# Prefoldin subunit 2 (PFDN2), Macaca fascicularis [A0A2K5V9W8]

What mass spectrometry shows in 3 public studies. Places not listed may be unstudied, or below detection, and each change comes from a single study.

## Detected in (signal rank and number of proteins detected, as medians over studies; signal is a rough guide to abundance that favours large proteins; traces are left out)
spinal cord [rank 2000 of 5200 (1 study)]
liver [rank 2400 of 4300 (1 study)]
cerebral cortex [rank 2800 of 5300 (1 study)]

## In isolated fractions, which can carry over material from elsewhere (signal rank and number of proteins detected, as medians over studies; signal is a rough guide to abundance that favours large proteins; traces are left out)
cerebral cortex, synaptosomes [rank 1300 of 7900 (1 study)]